== LOC100283364 – 60S ribosomal protein L22-2 in Zea mays ==

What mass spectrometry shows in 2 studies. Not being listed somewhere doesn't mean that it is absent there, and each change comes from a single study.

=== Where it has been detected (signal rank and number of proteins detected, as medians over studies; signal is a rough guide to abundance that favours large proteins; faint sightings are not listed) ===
- root	#1500 of 2200 (1 study)

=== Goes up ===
- leaves of popcorn maize seedlings of the osmotic-tolerant inbred line 1824-2 | PEG osmotic stress vs control in tolerant line | 3.1× (n=3)
- leaves of popcorn maize seedlings of the osmotic-sensitive inbred line 1877-3 | PEG osmotic stress vs control in sensitive line | 6.7× (n=3)